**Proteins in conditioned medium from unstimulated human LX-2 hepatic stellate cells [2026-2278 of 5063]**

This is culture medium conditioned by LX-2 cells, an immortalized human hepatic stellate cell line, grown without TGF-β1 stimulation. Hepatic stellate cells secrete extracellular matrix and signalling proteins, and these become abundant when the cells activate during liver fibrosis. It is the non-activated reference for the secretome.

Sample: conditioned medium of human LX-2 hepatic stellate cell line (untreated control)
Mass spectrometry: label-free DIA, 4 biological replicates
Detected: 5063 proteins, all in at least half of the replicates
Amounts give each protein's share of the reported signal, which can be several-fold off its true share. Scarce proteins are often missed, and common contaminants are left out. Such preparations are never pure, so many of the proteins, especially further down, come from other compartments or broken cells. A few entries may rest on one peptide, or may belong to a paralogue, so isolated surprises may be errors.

2026. DNMT1 DNA (cytosine-5)-methyltransferase 1: 40 ppm, annotated in: nucleus
2027. HCLS1 Hematopoietic lineage cell-specific protein: 40 ppm, annotated in: membrane and cytoplasm
2028. TOMM70 Mitochondrial import receptor subunit TOM70: 40 ppm, annotated in: mitochondrion
2029. PTRHD1 Putative peptidyl-tRNA hydrolase PTRHD1: 40 ppm
2030. VEGFC Vascular endothelial growth factor C: 40 ppm, annotated in: secreted
2031. STK24 Serine/threonine-protein kinase 24: 40 ppm, annotated in: cytoplasm and nucleus
2032. PAPOLA Poly(A) polymerase alpha: 40 ppm, annotated in: cytoplasm and nucleus
2033. TOMM34 Mitochondrial import receptor subunit TOM34: 40 ppm, annotated in: cytoplasm and mitochondrion
2034. SHPK Sedoheptulokinase: 40 ppm, annotated in: cytoplasm
2035. SNW1 SNW domain-containing protein 1: 40 ppm, annotated in: nucleus
2036. SPIN1 Spindlin-1: 40 ppm, annotated in: nucleus and nucleolus
2037. XYLT2 Xylosyltransferase 2: 40 ppm, annotated in: Golgi and secreted
2038. USP24 Ubiquitin carboxyl-terminal hydrolase 24: 40 ppm
2039. PPID Peptidyl-prolyl cis-trans isomerase D: 40 ppm, annotated in: cytoplasm and nucleus
2040. AASDHPPT L-aminoadipate-semialdehyde dehydrogenase-phosphopantetheinyl transferase: 40 ppm, annotated in: cytoplasm and cytosol
2041. ARHGAP18 Rho GTPase-activating protein 18: 40 ppm, annotated in: cytoplasm
2042. BGN Biglycan: 40 ppm, annotated in: secreted and extracellular space
2043. NUDT16 U8 snoRNA-decapping enzyme: 40 ppm, annotated in: nucleus and nucleoplasm
2044. NUP58 Nucleoporin p58/p45: 40 ppm, annotated in: nucleus and nuclear pore complex
2045. MET Hepatocyte growth factor receptor: 40 ppm, annotated in: membrane and secreted
2046. GNL1 Guanine nucleotide-binding protein-like 1: 40 ppm
2047. LRRC40 Leucine-rich repeat-containing protein 40: 40 ppm
2048. SEC16A Protein transport protein Sec16A: 40 ppm, annotated in: endoplasmic reticulum and Golgi
2049. PDGFRB Platelet-derived growth factor receptor beta: 39 ppm, annotated in: cell membrane and cytoplasmic vesicle
2050. DNAAF10 Dynein axonemal assembly factor 10: 39 ppm, annotated in: dynein axonemal particle
2051. GFPT1 Glutamine--fructose-6-phosphate aminotransferase [isomerizing] 1: 39 ppm
2052. HNRNPH3 Heterogeneous nuclear ribonucleoprotein H3: 39 ppm, annotated in: nucleus
2053. PDGFA Platelet-derived growth factor subunit A: 39 ppm, annotated in: secreted
2054. PLS1 Plastin-1: 39 ppm, annotated in: cytoplasm and cell projection
2055. PPP1R18 Phostensin: 39 ppm, annotated in: cytoplasm and cytoskeleton
2056. ADNP Activity-dependent neuroprotector homeobox protein: 39 ppm, annotated in: nucleus and chromosome
2057. ASRGL1 Isoaspartyl peptidase/L-asparaginase: 39 ppm, annotated in: cytoplasm
2058. RNF2 E3 ubiquitin-protein ligase RING2: 39 ppm, annotated in: nucleus and cytoplasm
2059. BZW2 eIF5-mimic protein 1: 39 ppm, annotated in: cytoplasm
2060. CSTF1 Cleavage stimulation factor subunit 1: 39 ppm, annotated in: nucleus
2061. STUB1 E3 ubiquitin-protein ligase CHIP: 39 ppm, annotated in: cytoplasm and nucleus
2062. TSC22D1 TSC22 domain family protein 1: 39 ppm, annotated in: cytoplasm and nucleus
2063. YTHDF3 YTH domain-containing family protein 3: 39 ppm, annotated in: cytoplasm and cytosol
2064. INCENP Inner centromere protein: 39 ppm, annotated in: nucleus and chromosome
2065. ABHD11 sn-1-specific diacylglycerol lipase ABHD11: 39 ppm, annotated in: mitochondrion
2066. PPIL4 Peptidyl-prolyl cis-trans isomerase-like 4: 39 ppm, annotated in: nucleus
2067. COPS5 COP9 signalosome complex subunit 5: 39 ppm, annotated in: cytoplasm and cytosol
2068. RTCA RNA 3'-terminal phosphate cyclase: 39 ppm, annotated in: nucleus and nucleoplasm
2069. PURB Transcriptional regulator protein Pur-beta: 39 ppm, annotated in: nucleus
2070. GATD1 Glutamine amidotransferase-like class 1 domain-containing protein 1: 39 ppm, annotated in: secreted and early endosome
2071. RNASEH2C Ribonuclease H2 subunit C: 39 ppm, annotated in: nucleus
2072. VPS25 Vacuolar protein-sorting-associated protein 25: 39 ppm, annotated in: cytoplasm and endosome membrane
2073. CPSF3 Cleavage and polyadenylation specificity factor subunit 3: 39 ppm, annotated in: nucleus
2074. CDK2 Cyclin-dependent kinase 2: 39 ppm, annotated in: cytoplasm and cytoskeleton
2075. KIF16B Kinesin-like protein KIF16B: 39 ppm, annotated in: cytoplasm and cytoskeleton
2076. PEA15 Astrocytic phosphoprotein PEA-15: 39 ppm, annotated in: cytoplasm
2077. RPL36A/RPL36AL Large ribosomal subunit protein eL42: 39 ppm, annotated in: cytoplasm
2078. DPP9 Dipeptidyl peptidase 9: 39 ppm, annotated in: cytoplasm and cytosol
2079. JAG1 Protein jagged-1: 39 ppm, annotated in: membrane and cell membrane
2080. CNGA2 Cyclic nucleotide-gated channel alpha-2: 38 ppm, annotated in: cell projection and cilium membrane
2081. UBE2C Ubiquitin-conjugating enzyme E2 C: 38 ppm
2082. HUWE1 E3 ubiquitin-protein ligase HUWE1: 38 ppm, annotated in: cytoplasm and nucleus
2083. TYMS Thymidylate synthase: 38 ppm, annotated in: nucleus and cytoplasm
2084. RBPJ Recombining binding protein suppressor of hairless: 38 ppm, annotated in: nucleus and cytoplasm
2085. GRHPR Glyoxylate reductase/hydroxypyruvate reductase: 38 ppm
2086. SMPD1 Sphingomyelin phosphodiesterase: 38 ppm, annotated in: lysosome and lipid droplet
2087. EXOSC8 Exosome complex component RRP43: 38 ppm, annotated in: cytoplasm and nucleus
2088. MYO18A Unconventional myosin-XVIIIa: 38 ppm, annotated in: Golgi and cytoplasm
2089. ANKFY1 Rabankyrin-5: 38 ppm, annotated in: cytoplasm and endosome membrane
2090. SMAD4 Mothers against decapentaplegic homolog 4: 38 ppm, annotated in: cytoplasm and nucleus
2091. DLG1 Disks large homolog 1: 38 ppm, annotated in: cell membrane and basolateral cell membrane
2092. LIG1 DNA ligase 1: 38 ppm, annotated in: nucleus
2093. BROX BRO1 domain-containing protein BROX: 38 ppm, annotated in: nucleus
2094. CCDC43 Coiled-coil domain-containing protein 43: 38 ppm
2095. GLYR1 Cytokine-like nuclear factor N-PAC: 38 ppm, annotated in: nucleus and chromosome
2096. PPIF Peptidyl-prolyl cis-trans isomerase F, mitochondrial: 38 ppm, annotated in: mitochondrion
2097. WDFY1 WD repeat and FYVE domain-containing protein 1: 38 ppm, annotated in: early endosome
2098. NUDCD2 NudC domain-containing protein 2: 38 ppm, annotated in: chromosome and centromere
2099. FADD FAS-associated death domain protein: 38 ppm, annotated in: cytoplasm
2100. DNAJA1 DnaJ homolog subfamily A member 1: 38 ppm, annotated in: membrane and cytoplasm
2101. PAPSS2 Bifunctional 3'-phosphoadenosine 5'-phosphosulfate synthase 2: 38 ppm
2102. MYOF Myoferlin: 38 ppm, annotated in: cell membrane and nucleus
2103. ATP6V1C1 V-type proton ATPase subunit C 1: 38 ppm, annotated in: cytoplasmic vesicle and secretory vesicle
2104. WNK1 Serine/threonine-protein kinase WNK1: 38 ppm, annotated in: cytoplasm and nucleus
2105. PPAT Amidophosphoribosyltransferase: 38 ppm
2106. PLD3 5'-3' exonuclease PLD3: 38 ppm, annotated in: endoplasmic reticulum and lysosome
2107. UBXN4 UBX domain-containing protein 4: 38 ppm, annotated in: endoplasmic reticulum and nucleus
2108. DLST Dihydrolipoyllysine-residue succinyltransferase component of 2-oxoglutarate dehydrogenase complex, mitochondrial: 37 ppm, annotated in: mitochondrion and nucleus
2109. PANK4 4'-phosphopantetheine phosphatase: 37 ppm, annotated in: cytoplasm
2110. FXN Frataxin, mitochondrial: 37 ppm, annotated in: mitochondrion and cytoplasm
2111. ANTXR1 Anthrax toxin receptor 1: 37 ppm, annotated in: cell membrane and cell projection
2112. SURF4 Surfeit locus protein 4: 37 ppm, annotated in: endoplasmic reticulum and Golgi
2113. PPP4C Serine/threonine-protein phosphatase 4 catalytic subunit: 37 ppm, annotated in: cytoplasm and nucleus
2114. BICD2 Protein bicaudal D homolog 2: 37 ppm, annotated in: Golgi and cytoplasm
2115. FKBP9 Peptidyl-prolyl cis-trans isomerase FKBP9: 37 ppm, annotated in: endoplasmic reticulum
2116. TRIOBP TRIO and F-actin-binding protein: 37 ppm, annotated in: nucleus and cytoplasm
2117. HSD17B14 L-fucose dehydrogenase: 37 ppm, annotated in: cytoplasm
2118. NUDCD1 NudC domain-containing protein 1: 37 ppm, annotated in: cytoplasm and nucleus
2119. BRD4 Bromodomain-containing protein 4: 37 ppm, annotated in: nucleus and chromosome
2120. LUC7L Putative RNA-binding protein Luc7-like 1: 37 ppm
2121. RPAP3 RNA polymerase II-associated protein 3: 37 ppm
2122. DAPK3 Death-associated protein kinase 3: 37 ppm, annotated in: nucleus and pml body
2123. TBC1D13 TBC1 domain family member 13: 37 ppm, annotated in: membrane and cytoplasm
2124. POLR1C DNA-directed RNA polymerases I and III subunit RPAC1: 37 ppm, annotated in: nucleus and nucleolus
2125. DCXR L-xylulose reductase: 37 ppm, annotated in: membrane
2126. PPT2 Lysosomal thioesterase PPT2: 37 ppm, annotated in: lysosome
2127. SEC23B Protein transport protein Sec23B: 37 ppm, annotated in: cytoplasmic vesicle and copii-coated vesicle membrane
2128. ACAN Aggrecan core protein: 37 ppm, annotated in: secreted and extracellular space
2129. AGFG1 Arf-GAP domain and FG repeat-containing protein 1: 37 ppm, annotated in: nucleus and cytoplasmic vesicle
2130. CHERP Calcium homeostasis endoplasmic reticulum protein: 37 ppm, annotated in: cytoplasm and perinuclear region
2131. CERT1 Ceramide transfer protein: 37 ppm, annotated in: cytoplasm and Golgi
2132. RRAS2 Ras-related protein R-Ras2: 37 ppm, annotated in: cell membrane and Golgi
2133. ADAMTS12 A disintegrin and metalloproteinase with thrombospondin motifs 12: 37 ppm, annotated in: secreted and extracellular space
2134. PDZD11 PDZ domain-containing protein 11: 37 ppm, annotated in: secreted and cytoplasm
2135. ERC1 ELKS/Rab6-interacting/CAST family member 1: 37 ppm, annotated in: cytoplasm and cytoskeleton
2136. PCDHGC3 Protocadherin gamma-C3: 37 ppm, annotated in: cell membrane
2137. GIGYF2 GRB10-interacting GYF protein 2: 37 ppm
2138. SPDL1 Protein Spindly: 36 ppm, annotated in: cytoplasm and cytoskeleton
2139. FUBP3 Far upstream element-binding protein 3: 36 ppm, annotated in: nucleus
2140. NFATC3 Nuclear factor of activated T-cells, cytoplasmic 3: 36 ppm, annotated in: cytoplasm and nucleus
2141. LAMTOR2 Ragulator complex protein LAMTOR2: 36 ppm, annotated in: late endosome membrane and lysosome
2142. HLA-C HLA class I histocompatibility antigen, C alpha chain: 36 ppm, annotated in: cell membrane and endoplasmic reticulum
2143. CDCP1 CUB domain-containing protein 1: 36 ppm, annotated in: cell membrane and secreted
2144. IWS1 Protein IWS1 homolog: 36 ppm, annotated in: nucleus
2145. SEPTIN8 Septin-8: 36 ppm, annotated in: cytoplasm and cytoskeleton
2146. CSNK2A2 Casein kinase II subunit alpha': 36 ppm, annotated in: nucleus and cytoplasm
2147. CMTR1 Cap-specific mRNA (nucleoside-2'-O-)-methyltransferase 1: 36 ppm, annotated in: nucleus
2148. RPL38 Large ribosomal subunit protein eL38: 36 ppm, annotated in: cytoplasm
2149. TRIP13 Pachytene checkpoint protein 2 homolog: 36 ppm
2150. DYNLL1 Dynein light chain 1, cytoplasmic: 36 ppm, annotated in: cytoplasm and cytoskeleton
2151. SGSH N-sulphoglucosamine sulphohydrolase: 36 ppm, annotated in: lysosome
2152. RP2 Protein XRP2: 36 ppm, annotated in: cell membrane and cell projection
2153. HDGFL3 Hepatoma-derived growth factor-related protein 3: 36 ppm, annotated in: nucleus
2154. PTK2 Focal adhesion kinase 1: 36 ppm, annotated in: cell junction and focal adhesion
2155. MSH2 DNA mismatch repair protein Msh2: 36 ppm, annotated in: nucleus and chromosome
2156. ATP6V1D V-type proton ATPase subunit D: 36 ppm, annotated in: membrane and cytoplasmic vesicle
2157. PACS1 Phosphofurin acidic cluster sorting protein 1: 36 ppm, annotated in: Golgi
2158. NELFB Negative elongation factor B: 36 ppm, annotated in: nucleus
2159. DTYMK Thymidylate kinase: 36 ppm
2160. NOTCH2 Neurogenic locus notch homolog protein 2: 36 ppm, annotated in: cell membrane and nucleus
2161. RPL37A Large ribosomal subunit protein eL43: 36 ppm, annotated in: cytoplasm
2162. WDR55 WD repeat-containing protein 55: 36 ppm, annotated in: nucleus and nucleolus
2163. NDST1 Bifunctional heparan sulfate N-deacetylase/N-sulfotransferase 1: 36 ppm, annotated in: Golgi
2164. LRRC17 Leucine-rich repeat-containing protein 17: 36 ppm, annotated in: secreted and extracellular space
2165. TSPAN9 Tetraspanin-9: 36 ppm, annotated in: membrane
2166. ATP5F1D ATP synthase F(1) complex subunit delta, mitochondrial: 36 ppm, annotated in: mitochondrion
2167. PTP4A1 Protein tyrosine phosphatase type IVA 1: 36 ppm, annotated in: cell membrane and early endosome
2168. B3GNT2 N-acetyllactosaminide beta-1,3-N-acetylglucosaminyltransferase 2: 36 ppm, annotated in: Golgi
2169. PRC1 Protein regulator of cytokinesis 1: 36 ppm, annotated in: nucleus and cytoplasm
2170. ICAM1 Intercellular adhesion molecule 1: 36 ppm, annotated in: membrane
2171. SCRN1 Secernin-1: 36 ppm, annotated in: cytoplasm
2172. MRI1 Methylthioribose-1-phosphate isomerase: 36 ppm, annotated in: nucleus and cytoplasm
2173. CIAPIN1 Anamorsin: 36 ppm, annotated in: cytoplasm and nucleus
2174. FILIP1L Filamin A-interacting protein 1-like: 36 ppm, annotated in: cytoplasm and membrane
2175. FBLN7 Fibulin-7: 36 ppm, annotated in: secreted and extracellular space
2176. OXSR1 Serine/threonine-protein kinase OSR1: 36 ppm, annotated in: cytoplasm
2177. CLUH Clustered mitochondria protein homolog: 36 ppm, annotated in: cytoplasm and cytoplasmic granule
2178. SHOC2 Leucine-rich repeat protein SHOC-2: 35 ppm, annotated in: cytoplasm and nucleus
2179. ICOSLG ICOS ligand: 35 ppm, annotated in: cell membrane
2180. OSMR Oncostatin-M-specific receptor subunit beta: 35 ppm, annotated in: membrane
2181. FIS1 Mitochondrial fission 1 protein: 35 ppm, annotated in: mitochondrion and peroxisome
2182. LARP7 La-related protein 7: 35 ppm, annotated in: nucleus and nucleoplasm
2183. RAE1 mRNA export factor RAE1: 35 ppm, annotated in: cytoplasm and nucleus
2184. FNTA Protein farnesyltransferase/geranylgeranyltransferase type-1 subunit alpha: 35 ppm
2185. AAMP Angio-associated migratory cell protein: 35 ppm, annotated in: cell membrane and cytoplasm
2186. BORCS6 BLOC-1-related complex subunit 6: 35 ppm, annotated in: lysosome
2187. LRRC15 Leucine-rich repeat-containing protein 15: 35 ppm, annotated in: cell membrane
2188. BRIX1 Ribosome biogenesis protein BRX1 homolog: 35 ppm, annotated in: nucleus and nucleolus
2189. ACBD3 Golgi resident protein GCP60: 35 ppm, annotated in: Golgi and mitochondrion
2190. STX8 Syntaxin-8: 35 ppm, annotated in: membrane
2191. C5orf22 UPF0489 protein C5orf22: 35 ppm
2192. CPQ Carboxypeptidase Q: 35 ppm, annotated in: endoplasmic reticulum and Golgi
2193. RCN2 Reticulocalbin-2: 35 ppm, annotated in: endoplasmic reticulum
2194. OLFM1 Noelin: 35 ppm, annotated in: secreted and synapse
2195. HEXIM1 Protein HEXIM1: 35 ppm, annotated in: nucleus and cytoplasm
2196. TIMP3 Metalloproteinase inhibitor 3: 35 ppm, annotated in: secreted and extracellular space
2197. SLC1A4 Neutral amino acid transporter A: 35 ppm, annotated in: membrane and melanosome
2198. SMARCC1 SWI/SNF complex subunit SMARCC1: 35 ppm, annotated in: nucleus and cytoplasm
2199. CPSF1 Cleavage and polyadenylation specificity factor subunit 1: 35 ppm, annotated in: nucleus and nucleoplasm
2200. ZC3H4 Zinc finger CCCH domain-containing protein 4: 35 ppm, annotated in: chromosome
2201. DVL2 Segment polarity protein dishevelled homolog DVL-2: 35 ppm, annotated in: cell membrane and cytoplasm
2202. PPIL3 Peptidyl-prolyl cis-trans isomerase-like 3: 35 ppm
2203. USP15 Ubiquitin carboxyl-terminal hydrolase 15: 34 ppm, annotated in: cytoplasm and nucleus
2204. SEC24B Protein transport protein Sec24B: 34 ppm, annotated in: cytoplasmic vesicle and copii-coated vesicle membrane
2205. CHAF1B Chromatin assembly factor 1 subunit B: 34 ppm, annotated in: nucleus and cytoplasm
2206. ACSS2 Acetyl-coenzyme A synthetase, cytoplasmic: 34 ppm, annotated in: cytoplasm and cytosol
2207. ACYP1 Acylphosphatase-1: 34 ppm
2208. AMY2B Alpha-amylase 2B: 34 ppm, annotated in: secreted
2209. ZPR1 Zinc finger protein ZPR1: 34 ppm, annotated in: nucleus and nucleolus
2210. SCAMP4 Secretory carrier-associated membrane protein 4: 34 ppm, annotated in: membrane
2211. RFC1 Replication factor C subunit 1: 34 ppm, annotated in: nucleus
2212. CUL4A Cullin-4A: 34 ppm
2213. APIP Methylthioribulose-1-phosphate dehydratase: 34 ppm, annotated in: cytoplasm
2214. SF3B5 Splicing factor 3B subunit 5: 34 ppm, annotated in: nucleus
2215. RRAGA Ras-related GTP-binding protein A: 34 ppm, annotated in: cytoplasm and nucleus
2216. ARL2 ADP-ribosylation factor-like protein 2: 34 ppm, annotated in: mitochondrion and cytoplasm
2217. RBM15 RNA-binding protein 15: 34 ppm, annotated in: nucleus and nucleoplasm
2218. SH2D4A SH2 domain-containing protein 4A: 34 ppm, annotated in: cytoplasm
2219. GSK3A Glycogen synthase kinase-3 alpha: 34 ppm
2220. NIPBL Nipped-B-like protein: 34 ppm, annotated in: nucleus and chromosome
2221. RBM17 Splicing factor 45: 34 ppm, annotated in: nucleus
2222. TRIM25 E3 ubiquitin/ISG15 ligase TRIM25: 34 ppm, annotated in: cytoplasm and stress granule
2223. AGL Glycogen debranching enzyme: 34 ppm, annotated in: cytoplasm
2224. APOBEC3C DNA dC->dU-editing enzyme APOBEC-3C: 34 ppm, annotated in: nucleus and cytoplasm
2225. CTIF CBP80/20-dependent translation initiation factor: 34 ppm, annotated in: cytoplasm and perinuclear region
2226. SRPK2 SRSF protein kinase 2: 34 ppm, annotated in: cytoplasm and nucleus
2227. BCAT2 Branched-chain-amino-acid aminotransferase, mitochondrial: 34 ppm, annotated in: mitochondrion
2228. FMNL3 Formin-like protein 3: 34 ppm, annotated in: cytoplasm and cell membrane
2229. SERPINB9 Serpin B9: 34 ppm, annotated in: cytoplasm
2230. RFTN1 Raftlin: 34 ppm, annotated in: cell membrane and cytoplasm
2231. DNAJC13 DnaJ homolog subfamily C member 13: 34 ppm, annotated in: early endosome and early endosome membrane
2232. PLAA Phospholipase A-2-activating protein: 34 ppm, annotated in: nucleus and cytoplasm
2233. OGT UDP-N-acetylglucosamine--peptide N-acetylglucosaminyltransferase 110 kDa subunit: 34 ppm, annotated in: nucleus and cytoplasm
2234. GLS Glutaminase kidney isoform, mitochondrial: 33 ppm, annotated in: mitochondrion and cytoplasm
2235. MOCS2 Molybdopterin synthase sulfur carrier subunit: 33 ppm, annotated in: cytoplasm and cytosol
2236. PDE12 2',5'-phosphodiesterase 12: 33 ppm, annotated in: mitochondrion
2237. NUP153 Nuclear pore complex protein Nup153: 33 ppm, annotated in: nucleus and nuclear pore complex
2238. CMIP C-Maf-inducing protein: 33 ppm, annotated in: nucleus and cytoplasm
2239. CRIM1 Cysteine-rich motor neuron 1 protein: 33 ppm, annotated in: secreted and cell membrane
2240. ATG16L1 Autophagy-related protein 16-1: 33 ppm, annotated in: cytoplasm and preautophagosomal structure membrane
2241. DNM3 Dynamin-3: 33 ppm, annotated in: cytoplasm and cytoskeleton
2242. CDCA8 Borealin: 33 ppm, annotated in: nucleus and nucleolus
2243. SEMA3B Semaphorin-3B: 33 ppm, annotated in: secreted and endoplasmic reticulum
2244. MIX23 Protein MIX23: 33 ppm
2245. WDR43 WD repeat-containing protein 43: 33 ppm, annotated in: nucleus and nucleolus
2246. TPST1 Protein-tyrosine sulfotransferase 1: 33 ppm, annotated in: Golgi
2247. SCPEP1 Retinoid-inducible serine carboxypeptidase: 33 ppm, annotated in: secreted
2248. RCOR1 REST corepressor 1: 33 ppm, annotated in: nucleus
2249. SLC2A1 Solute carrier family 2, facilitated glucose transporter member 1: 33 ppm, annotated in: cell membrane and melanosome
2250. DCTD Deoxycytidylate deaminase: 33 ppm
2251. ICAM2 Intercellular adhesion molecule 2: 33 ppm, annotated in: membrane and cell projection
2252. SPATS2L SPATS2-like protein: 33 ppm, annotated in: cytoplasm and nucleus
2253. PRTFDC1 Phosphoribosyltransferase domain-containing protein 1: 33 ppm
2254. DYNC1LI2 Cytoplasmic dynein 1 light intermediate chain 2: 33 ppm, annotated in: cytoplasm and cytoskeleton
2255. SMARCA4 SWI/SNF-related matrix-associated actin-dependent regulator of chromatin subfamily A member 4: 33 ppm, annotated in: nucleus
2256. WASF2 Actin-binding protein WASF2: 33 ppm, annotated in: cytoplasm and cytoskeleton
2257. GEMIN5 Gem-associated protein 5: 33 ppm, annotated in: nucleus and nucleoplasm
2258. NUDCD3 NudC domain-containing protein 3: 33 ppm
2259. GPR132 Probable G-protein coupled receptor 132: 33 ppm, detected in 2 of 4, annotated in: cell membrane
2260. M6PR Cation-dependent mannose-6-phosphate receptor: 33 ppm, annotated in: lysosome
2261. CLASP1 CLIP-associating protein 1: 33 ppm, annotated in: cytoplasm and cytoskeleton
2262. IFI16 Gamma-interferon-inducible protein 16: 32 ppm, annotated in: nucleus and cytoplasm
2263. EIF4G2 Eukaryotic translation initiation factor 4 gamma 2: 32 ppm
2264. GFUS GDP-L-fucose synthase: 32 ppm
2265. PPP3R1 Calcineurin subunit B type 1: 32 ppm, annotated in: cytoplasm and cytosol
2266. BMP4 Bone morphogenetic protein 4: 32 ppm, annotated in: secreted and extracellular space
2267. GSK3B Glycogen synthase kinase-3 beta: 32 ppm, annotated in: cytoplasm and nucleus
2268. PNPO Pyridoxine-5'-phosphate oxidase: 32 ppm
2269. GLCE D-glucuronyl C5-epimerase: 32 ppm, annotated in: Golgi
2270. CLN5 Bis(monoacylglycero)phosphate synthase CLN5: 32 ppm, annotated in: lysosome and membrane
2271. C1QTNF3 Complement C1q tumor necrosis factor-related protein 3: 32 ppm, annotated in: secreted
2272. NLRC3 NLR family CARD domain-containing protein 3: 32 ppm, annotated in: cytoplasm
2273. NT5DC2 5'-nucleotidase domain-containing protein 2: 32 ppm, annotated in: cytoplasm
2274. AAK1 AP2-associated protein kinase 1: 32 ppm, annotated in: cell membrane and membrane
2275. PFKM ATP-dependent 6-phosphofructokinase, muscle type: 32 ppm, annotated in: cytoplasm
2276. LPA Apolipoprotein(a): 32 ppm
2277. MSH6 DNA mismatch repair protein Msh6: 32 ppm, annotated in: nucleus and chromosome
2278. PYCARD Apoptosis-associated speck-like protein containing a CARD: 32 ppm, annotated in: cytoplasm and inflammasome